**MXD1 Max dimerization protein 1 in Homo sapiens**

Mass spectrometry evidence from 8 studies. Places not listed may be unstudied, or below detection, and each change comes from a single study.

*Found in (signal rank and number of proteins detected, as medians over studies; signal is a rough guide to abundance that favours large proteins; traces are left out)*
* neutrophils — no. 2800 of 5000 (1 study)
* blood neutrophils — no. 3300 of 4800 (2 studies, 3100 to 3500)

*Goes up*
* MG132 vs DMSO in cysteine-free medium, in human HEK293T cells: quantified only in MG132 cys-free (n=4)
* acetaminophen plus interleukin-6 vs interleukin-6 alone, in human HepG2 hepatoma cells: quantified only in IL-6 + APAP (n=3)
* IFN-γ (24 h) vs no IFN-γ, both with PTP4A1 siRNA, in human NCI-H1944 lung adenocarcinoma cells: 1.5-fold (n=3)
* hypoxia vs normoxia, both at pH 6.4, in human SW1222 colorectal cancer cells: 2.6-fold (n=3)
* acidic pH 6.4 vs pH 7.4, both in hypoxia, in human SW1222 colorectal cancer cells: 2.1-fold (n=3)

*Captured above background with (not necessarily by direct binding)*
* wild-type consensus motif bait vs mutated consensus motif bait, in DNA-bait pull-downs from extracts of human acute leukemia cells: quantified only in consensus wild-type (n=4)